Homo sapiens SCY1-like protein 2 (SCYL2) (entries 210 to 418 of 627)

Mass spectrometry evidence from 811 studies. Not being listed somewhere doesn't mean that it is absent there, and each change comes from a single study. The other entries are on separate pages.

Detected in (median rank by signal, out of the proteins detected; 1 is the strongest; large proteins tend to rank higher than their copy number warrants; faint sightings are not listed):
- fibroblasts  no. 2700 of 6800 (5 studies, 1700 to 4400)
- luminal progenitor cells  no. 2500 of 5800 (1 study)
- BT-20 cells  no. 2600 of 6000 (2 studies, 2400 to 2700)
- bone marrow mesenchymal stromal cells  no. 2500 of 5800 (1 study)
- JJN-3 cells  no. 3100 of 8400 (1 study)
- urothelial cells  no. 2900 of 7500 (1 study)
- urothelial cells (Homo sapiens with BK polyomavirus)  no. 2900 of 7500 (1 study)
- OE33 cells  no. 2200 of 4600 (2 studies, 1700 to 2800)
- kidney cortex  no. 2600 of 6200 (1 study)
- MFM223 and MDA-MB-231 cells  no. 2800 of 6900 (1 study)
- HEK293T cells  no. 2500 of 5700 (37 studies, middle half 2300 to 2900)
- DAOY cells  no. 2600 of 5900 (2 studies, 2200 to 3000)
- H460 cells  no. 2700 of 6500 (1 study)
- blood neutrophils  no. 2100 of 4000 (7 studies, 1300 to 2600)
- soleus muscle  no. 2600 of 5800 (1 study)
- cholangiocytes  no. 2900 of 7500 (1 study)
- SET-2 cells  no. 2600 of 5900 (1 study)
- SK-OV-3 cells  no. 2400 of 4800 (1 study)
- HEK293 cells  no. 2800 of 6900 (35 studies, middle half 2300 to 3300)
- endothelial cells  no. 2200 of 4300 (1 study)
- skin  no. 2300 of 4700 (3 studies, 1900 to 2900)
- SNU-C5 cells  no. 3000 of 8000 (1 study)
- liver spheroids  no. 2600 of 5900 (1 study)
- BT-549 cells  no. 2900 of 7000 (3 studies, 2500 to 3100)
- skin organoid epidermis  no. 2900 of 7100 (1 study)
- blood  no. 2000 of 3400 (1 study)
- iPSC-derived dopaminergic neurons  no. 3200 of 8800 (1 study)
- LOUCY cells  no. 2100 of 3600 (1 study)
- liver sinusoidal endothelial cells  no. 2900 of 6800 (1 study)
- urinary bladder  no. 2300 of 4600 (1 study)
- CD8+ T cell clones  no. 1900 of 2800 (1 study)
- T2 cells  no. 2400 of 4700 (1 study)
- gastric cancer cell lines  no. 3000 of 7500 (1 study)
- NB1 cells  no. 3200 of 8300 (2 studies, 3000 to 3400)
- neutrophils  no. 2200 of 4100 (2 studies, 1900 to 2600)
- cultured cancer cells  no. 3200 of 8300 (1 study)
- HEK293T cells (Homo sapiens with Severe acute respiratory syndrome coronavirus 2)  no. 2500 of 5200 (1 study)
- NCI-H292 cells  no. 2700 of 6000 (1 study)
- medulloblastoma tumor  no. 3200 of 8300 (1 study)
- iPSC-derived macrophages  no. 3000 of 7200 (2 studies, 2800 to 3100)
- iPSC-derived microglia  no. 2900 of 6700 (2 studies, 2300 to 3400)
- CD34+ hematopoietic stem/progenitor cells  no. 2900 of 7000 (1 study)
- colon cancer cells  no. 2700 of 6100 (1 study)
- mammary xenograft tumor (Homo sapiens with Mus musculus)  no. 3200 of 8100 (1 study)
- premotor cortex  no. 2100 of 3700 (1 study)
- CD8+ T cells  no. 1900 of 2900 (1 study)
- MDA-MB-231 cells  no. 2700 of 5800 (20 studies, middle half 2100 to 3000)
- PEER cells  no. 2100 of 3400 (1 study)
- HPB-ALL cells  no. 2000 of 3200 (1 study)
- MIA PaCa-2 cells  no. 2800 of 6100 (7 studies, 1700 to 3600)
- Huh7 cells (Homo sapiens with Severe acute respiratory syndrome coronavirus 2)  no. 2700 of 5900 (2 studies, 2600 to 2900)
- NCH82 cells  no. 1800 of 2600 (1 study)
- mesangial cells  no. 2900 of 6800 (1 study)
- KYSE-270 cells  no. 3200 of 8300 (1 study)
- colon  no. 2400 of 4600 (4 studies, 2000 to 3100)
- umbilical vein endothelial cells  no. 2700 of 5600 (4 studies, 1800 to 3000)
- tumor  no. 2800 of 6200 (1 study)
- testis  no. 2700 of 5700 (1 study)
- SW1990 cells  no. 3000 of 7000 (1 study)
- blood outgrowth endothelial cells  no. 3300 of 8300 (1 study)
- SU.86.86 cells  no. 3200 of 7900 (1 study)
- differentiated neural progenitor cells  no. 2800 of 5900 (1 study)
- SW480 and SW620 cells  no. 2200 of 3700 (1 study)
- pluripotent stem cell-derived neurons  no. 2300 of 4100 (1 study)
- enteroids  no. 2900 of 6300 (1 study)
- HFF-1 cells  no. 2700 of 5400 (3 studies, 2500 to 2700)
- lung endothelial cells  no. 3400 of 8500 (1 study)
- HFF-1 cells (Homo sapiens with Human betaherpesvirus 5)  no. 2600 of 5100 (1 study)
- iPSC-derived astrocytes  no. 3000 of 6900 (3 studies, 2500 to 3200)
- HBEC3-KT cells  no. 2500 of 4600 (1 study)
- bronchoalveolar lavage fluid  no. 2500 of 4600 (1 study)
- PNT1A cells  no. 2700 of 5300 (1 study)
- pancreatic tumor  no. 3300 of 8200 (2 studies, 3100 to 3600)
- H441 cells  no. 3200 of 7700 (2 studies, 3000 to 3400)
- AsPC-1 cells  no. 3000 of 6700 (1 study)
- HFFF-TERT fibroblasts (Homo sapiens with human cytomegalovirus)  no. 2800 of 5800 (1 study)
- iPSC-derived midbrain progenitor cells  no. 3000 of 6700 (1 study)
- U-937 cells  no. 2900 of 6400 (3 studies, 2200 to 3800)
- SCC61 cells  no. 2100 of 3300 (1 study)
- OVCAR-3 cells  no. 3500 of 8700 (2 studies, 2300 to 4600)
- HEL92.1.7 cells  no. 2800 of 5800 (1 study)
- brain  no. 2800 of 5700 (2 studies, 2200 to 3400)
- C-28/I2 cells  no. 2300 of 3800 (1 study)
- CCRF-CEM cells  no. 2200 of 3600 (1 study)
- HSB-2 cells  no. 2200 of 3300 (1 study)
- RERF-LC-KJ cells  no. 2100 of 3300 (1 study)
- HCT-15 cells  no. 2700 of 5400 (1 study)
- SK-N-SH cells (Homo sapiens with Severe acute respiratory syndrome coronavirus 2)  no. 2500 of 4600 (1 study)
- mammary epithelial and breast cancer cell lines  no. 2400 of 4300 (1 study)
- MOLT-4 cells  no. 2800 of 5600 (2 studies, 2500 to 3100)
- colon mucosa  no. 2400 of 4200 (3 studies, 2200 to 2500)
- HT-1080 cells  no. 3400 of 8200 (3 studies, 2900 to 3600)
- OECM-1 cells  no. 3100 of 6700 (1 study)
- medulloblastoma  no. 3300 of 7700 (2 studies, 3100 to 3500)
- A2780 cells  no. 3300 of 7600 (2 studies, 2900 to 3700)
- liver endothelial cells  no. 3500 of 8400 (1 study)
- A375 cells  no. 2900 of 6000 (12 studies, middle half 2400 to 3300)
- trophectoderm stem cells  no. 2100 of 3000 (1 study)
- fibroblasts (Homo sapiens with Human betaherpesvirus 5)  no. 3100 of 6900 (1 study)
- germinal vesicle oocytes  no. 2900 of 6000 (1 study)
- internal thoracic artery endothelial cells  no. 2100 of 3000 (1 study)
- NCI-H1975 cells  no. 3400 of 7900 (1 study)
- bone marrow mesenchymal progenitor cells  no. 2200 of 3500 (1 study)
- neurons  no. 2900 of 5800 (1 study)
- ovarian tumor  no. 3200 of 7300 (3 studies, 3100 to 4300)
- cardiac endothelial cells  no. 3500 of 8400 (1 study)
- U2OS cells  no. 3100 of 6700 (12 studies, middle half 2700 to 3200)
- THP-1 cells  no. 2900 of 5900 (8 studies, middle half 2800 to 3400)
- synovial fibroblasts  no. 2900 of 6000 (1 study)
- adrenal gland  no. 3200 of 6900 (2 studies, 2900 to 3500)
- U-87 MG cells  no. 3400 of 7900 (2 studies, 3200 to 3500)
- SW620 cells  no. 3200 of 6800 (3 studies, 2200 to 3800)
- NCI-H2030 cells  no. 2900 of 5600 (2 studies, 2300 to 3500)
- kidney endothelial cells  no. 3500 of 8500 (1 study)
- Hep3B2.1-7 cells  no. 3100 of 6600 (1 study)
- HepG2 cells  no. 3300 of 7200 (15 studies, middle half 2800 to 3500)
- cardiac fibroblasts  no. 2400 of 3900 (1 study)
- BJ-5ta cells  no. 3100 of 6400 (1 study)
- kidney organoids  no. 2500 of 4200 (1 study)
- 2-cell embryo  no. 3000 of 6100 (1 study)
- iPSC-derived myoblasts  no. 2900 of 5700 (1 study)
- MV4-11 cells  no. 3300 of 7000 (4 studies, 2800 to 3800)
- SNU-387 cells  no. 3100 of 6300 (2 studies, 2600 to 3600)
- Flp-In T-REx 293 cells  no. 3500 of 8300 (1 study)
- RPTEC/TERT1 cells  no. 2500 of 4000 (1 study)
- AC16 cells (Homo sapiens with Severe acute respiratory syndrome coronavirus 2)  no. 2600 of 4400 (1 study)
- mature monocyte-derived dendritic cells  no. 2400 of 3800 (1 study)
- MO3.13 cells  no. 2200 of 3200 (1 study)
- thyroid gland  no. 2500 of 4000 (1 study)
- Huh1 cells  no. 3000 of 5900 (2 studies, 2500 to 3500)
- keratinocytes  no. 2500 of 4100 (6 studies, 1800 to 2800)
- MOLM-13 cells  no. 3400 of 7600 (2 studies, 3100 to 3700)
- U1 cells (Homo sapiens with Human immunodeficiency virus 1)  no. 3100 of 6400 (1 study)
- monocyte-derived macrophages  no. 3000 of 5800 (3 studies, 2600 to 3700)
- N/TERT keratinocytes  no. 2700 of 4700 (1 study)
- gingival fibroblasts (Homo sapiens with Human alphaherpesvirus 1)  no. 2800 of 5200 (1 study)
- THP-1 macrophages  no. 2900 of 5500 (6 studies, 970 to 3500)
- mature monocyte-derived dendritic cells (Homo sapiens with human herpesvirus 1)  no. 2400 of 3800 (1 study)
- Kasumi-1 cells  no. 2800 of 5000 (2 studies, 2000 to 3600)
- NT2-D1 cells  no. 2700 of 4800 (1 study)
- double-positive cells  no. 3000 of 5800 (1 study)
- temporal cortex  no. 2700 of 4800 (2 studies, 2500 to 3000)
- LPS141 cells  no. 3200 of 6600 (1 study)
- lung tumor  no. 3200 of 6600 (3 studies, 280 to 3700)
- KBM-7 cells  no. 3400 of 7500 (1 study)
- limbal epithelial stem cells  no. 2500 of 4100 (1 study)
- trophectoderm-like cells  no. 3700 of 8600 (1 study)
- mature monocyte-derived dendritic cells (Homo sapiens with human herpesvirus 2)  no. 2500 of 3800 (1 study)
- pluripotent stem cells  no. 3000 of 5600 (1 study)
- pancreatic stellate cells  no. 2600 of 4200 (1 study)
- brain endothelial cells  no. 3700 of 8500 (1 study)
- dentate gyrus  no. 2800 of 4900 (1 study)
- coronary artery smooth muscle cells  no. 2500 of 3800 (1 study)
- astrocytes  no. 3000 of 5600 (1 study)
- intestinal organoid monolayers (Homo sapiens with microbial community)  no. 3200 of 6300 (1 study)
- epidermis of skin equivalent  no. 2400 of 3700 (1 study)
- retinal pigment epithelium  no. 3400 of 7100 (1 study)
- cancer-associated fibroblasts  no. 3300 of 6700 (2 studies, 3000 to 3600)
- MAST109 cells  no. 3800 of 8700 (1 study)
- aortic endothelial cells  no. 3700 of 8600 (1 study)
- patient-derived tumoroids  no. 3300 of 6600 (1 study)
- A549 cells (Homo sapiens with Human adenovirus C serotype 5)  no. 3000 of 5600 (1 study)
- KARPAS-45 cells  no. 2300 of 3400 (1 study)
- KG-1a cells  no. 3100 of 6000 (1 study)
- LX-2 cells  no. 3500 of 7300 (2 studies, 2900 to 4000)
- OCI-AML5 cells  no. 3100 of 5900 (1 study)
- T cells  no. 3000 of 5300 (2 studies, 2800 to 3100)
- ML-2 cells  no. 3100 of 5800 (1 study)
- dental pulp stem cells  no. 2700 of 4400 (1 study)
- QH cells  no. 2400 of 3500 (1 study)
- Caco-2 cells (Homo sapiens with Severe acute respiratory syndrome coronavirus 2)  no. 2900 of 5100 (4 studies, 2200 to 3200)
- PeTa cells  no. 2500 of 3700 (1 study)
- temporal lobe  no. 2500 of 3800 (1 study)
- dermal fibroblasts  no. 3200 of 5900 (5 studies, 2900 to 4000)
- HMC3 cells  no. 3700 of 8200 (1 study)
- A431 cells  no. 3700 of 8000 (2 studies, 3100 to 4300)
- colorectal adenoma  no. 3000 of 5200 (2 studies, 2600 to 3300)
- A375R cells  no. 3100 of 5600 (1 study)
- Mast97 cells  no. 3900 of 8700 (1 study)
- renal proximal tubular epithelial cells (Homo sapiens with BK polyomavirus)  no. 3600 of 7500 (1 study)
- colon organoids  no. 3600 of 7500 (1 study)
- OCI-AML3 cells  no. 3300 of 6000 (1 study)
- leukemic stem/progenitor cells  no. 3700 of 7800 (1 study)
- NB4 cells  no. 3200 of 6000 (1 study)
- LNCaP cells  no. 3300 of 6300 (5 studies, 1900 to 3700)
- JeKo-1 cells  no. 3100 of 5500 (1 study)
- U251 cells  no. 3400 of 6600 (2 studies, 3300 to 3600)
- naive pluripotent stem cells  no. 2800 of 4300 (1 study)
- hippocampus  no. 2900 of 4800 (1 study)
- occipital cortex  no. 2600 of 3800 (1 study)
- synovial membrane  no. 3500 of 7000 (1 study)
- ERα-CALUX cells  no. 2900 of 4700 (1 study)
- peripheral blood leukemia cells  no. 3200 of 5600 (3 studies, 3100 to 3800)
- renal proximal tubular epithelial cells  no. 3700 of 7500 (1 study)
- parietal cortex  no. 2600 of 3700 (1 study)
- pancreatic neuroendocrine neoplasm  no. 3600 of 7000 (1 study)
- EGI-1 cells  no. 3200 of 5800 (1 study)
- prostate cancer cells  no. 3900 of 8400 (2 studies)
- RS4;11 cells  no. 3300 of 5800 (1 study)
- patient-derived glioblastoma cells  no. 2700 of 4100 (1 study)
- liver metastasis  no. 3600 of 7000 (1 study)
- AGS cells  no. 3100 of 5300 (3 studies, 3000 to 3400)
- THP-1 cells (Homo sapiens with Semliki Forest virus)  no. 3000 of 4900 (1 study)
- HCC1937 cells  no. 2800 of 4100 (1 study)
- SIG-M5 cells  no. 3300 of 5800 (1 study)
- cerebral cortex  no. 3300 of 5600 (3 studies, 3000 to 3400)
- endothelial colony forming cells  no. 4000 of 8300 (1 study)
- heart left ventricle  no. 3200 of 5500 (3 studies, 1700 to 3400)
- BT40 cells  no. 3000 of 4600 (1 study)